== hba1 (Brefeldin A resistance protein) in Schizosaccharomyces pombe ==

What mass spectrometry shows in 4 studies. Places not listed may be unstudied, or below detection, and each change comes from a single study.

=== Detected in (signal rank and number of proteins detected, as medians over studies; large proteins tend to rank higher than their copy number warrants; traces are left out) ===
- cultured cells | rank 1900 of 3000 (2 studies, 1500 to 2400)

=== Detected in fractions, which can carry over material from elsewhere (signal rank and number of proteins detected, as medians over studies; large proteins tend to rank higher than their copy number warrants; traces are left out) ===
- cultured cells, culture medium | rank 640 of 2800 (1 study)

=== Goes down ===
- Schizosaccharomyces pombe whole-cell lysates; phosphate-free medium for 24 h vs before starvation: 1.6-fold